Title: small monomeric GTPase (Rab5c), Rattus norvegicus

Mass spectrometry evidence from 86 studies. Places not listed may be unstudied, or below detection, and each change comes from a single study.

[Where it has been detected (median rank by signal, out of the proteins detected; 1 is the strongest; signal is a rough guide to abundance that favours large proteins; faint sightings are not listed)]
cerebral cortex  rank 250 of 3900 (1 study)
cultured neuronal cells  rank 330 of 6300 (1 study)
INS-1E cells  rank 340 of 6300 (2 studies, 330 to 360)
oligodendrocyte precursor cells  rank 260 of 3400 (1 study)
NR8383 cells  rank 400 of 6000 (1 study)
prostate  rank 350 of 3900 (1 study)
lung  rank 420 of 5100 (1 study)
blood  rank 240 of 1400 (1 study)
cochlea  rank 330 of 2000 (1 study)
bone marrow mesenchymal stromal cells  rank 630 of 7300 (1 study)
Sertoli cells  rank 500 of 4400 (1 study)
kidney  rank 630 of 6200 (4 studies, 480 to 1200)
biotube graft  rank 360 of 1600 (1 study)
RCS cells  rank 580 of 3400 (1 study)
urine  rank 440 of 1900 (1 study)
astrocytes  rank 660 of 3700 (1 study)
neocortex  rank 640 of 3300 (1 study)
INS-1 cells  rank 810 of 5000 (1 study)
cortical neurons  rank 680 of 3300 (2 studies, 370 to 1000)
hippocampus  rank 770 of 4200 (10 studies, middle half 560 to 1400)
spinal dorsal horn  rank 490 of 1700 (1 study)
cardiomyocyte-neuron co-culture  rank 630 of 2500 (1 study)
periodontal ligament  rank 310 of 600 (1 study)
skeletal muscle  rank 790 of 3400 (1 study)
trigeminal ganglion  rank 950 of 4800 (1 study)
PC12 cells  rank 840 of 3700 (2 studies, 760 to 920)
cardiac fibroblasts  rank 730 of 2800 (1 study)
heart  rank 1000 of 4500 (6 studies, 650 to 3000)
colon  rank 670 of 1800 (1 study)
ependymal cells  rank 540 of 1100 (1 study)
primitive heart tube  rank 1400 of 7100 (1 study)
thymus  rank 1000 of 3800 (1 study)
heart primordium  rank 1400 of 7200 (1 study)
R28 cells  rank 1100 of 4200 (1 study)
brain  rank 950 of 3300 (5 studies, 400 to 1500)
cerebellum molecular layer  rank 1200 of 5100 (1 study)
testis  rank 1200 of 4400 (2 studies, 760 to 1600)
bronchoalveolar lavage fluid  rank 600 of 1100 (1 study)
spermatids  rank 1200 of 4200 (1 study)
C6 cells  rank 520 of 770 (1 study)
primary hepatocytes  rank 880 of 2200 (1 study)
frontal cortex  rank 1500 of 5800 (2 studies, 1000 to 1900)
spermatocytes  rank 1300 of 4300 (1 study)
cerebellar white matter  rank 1400 of 4900 (1 study)
liver  rank 1300 of 3700 (7 studies, 470 to 2800)
neurointermediate lobe of pituitary  rank 1900 of 7400 (2 studies, 1500 to 2200)
medial amygdala  rank 1500 of 4500 (1 study)
submandibular gland  rank 1600 of 4700 (1 study)
cardiomyocytes  rank 1500 of 4000 (3 studies, 1100 to 1800)
left atrium  rank 1800 of 5600 (1 study)
right atrium  rank 2000 of 5700 (1 study)
left ventricle  rank 1900 of 5400 (1 study)
nucleus accumbens  rank 2100 of 5900 (2 studies, 1600 to 2700)
heart left ventricle  rank 1600 of 3300 (4 studies, 840 to 2000)
spinal cord  rank 2400 of 7100 (1 study)
right ventricle  rank 2100 of 5300 (1 study)
visual cortex  rank 1300 of 1900 (1 study)
medial prefrontal cortex  rank 2400 of 4500 (1 study)
atrial cardiomyocytes  rank 2400 of 4400 (1 study)

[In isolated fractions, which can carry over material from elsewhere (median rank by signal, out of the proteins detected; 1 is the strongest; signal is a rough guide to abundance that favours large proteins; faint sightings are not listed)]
brain, synaptic vesicles  rank 110 of 2300 (2 studies, 100 to 110)
INS-1E cells, cytoplasm  rank 300 of 6800 (1 study)
INS-1E cells, nucleus  rank 360 of 9300 (1 study)
L6 myoblasts, membranes  rank 380 of 6200 (1 study)
INS-1E cells, membranes  rank 540 of 9300 (1 study)
cardiomyocytes, membranes and myofilaments  rank 300 of 1500 (1 study)
liver, microsomes  rank 600 of 5400 (1 study)
striatum, membranes  rank 420 of 2400 (1 study)
frontal cortex, synaptosomes  rank 800 of 6700 (1 study)
hippocampus, synaptoneurosomes  rank 800 of 3800 (1 study)
cultured neuronal cells, culture medium  rank 850 of 2900 (1 study)

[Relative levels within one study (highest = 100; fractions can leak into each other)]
kidney 100, lung 97, testis 53, skeletal muscle 47
fractions of INS-1E cells: nucleus 100, cytoplasm 92, whole 59, membranes 36

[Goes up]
Tbx18 transduction vs GFP transduction, in neonatal rat ventricular myocytes in culture: 1.3× (n=5)

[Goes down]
3 days of differentiation vs undifferentiated myoblasts, in membrane-enriched fraction of rat L6 myoblast cell line differentiated into myotubes: 1.5× (n=3)
7-day myotubes vs undifferentiated myoblasts, in membrane-enriched fraction of rat L6 myoblast cell line differentiated into myotubes: 1.7× (n=3)

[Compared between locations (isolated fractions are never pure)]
synaptic vesicle fraction vs synaptosome fraction, in Rattus norvegicus brain: 9.3× higher (n=3)
brain vs liver, in Rattus norvegicus: 1.6× higher (n=3)
cardiac fibroblasts vs cardiomyocytes, in Rattus norvegicus: 1.8× higher (n=3)
membrane fraction vs total lysate, in Rattus norvegicus INS-1E cells: 2× lower (n=3)
nucleus vs total lysate, in Rattus norvegicus INS-1E cells: 1.5× higher (n=3)
kidney vs liver, in Rattus norvegicus: 1.8× higher (n=3)
leg muscle vs kidney, in Rattus norvegicus: 1.9× lower (n=4)
testis vs kidney, in Rattus norvegicus: 1.8× lower (n=4)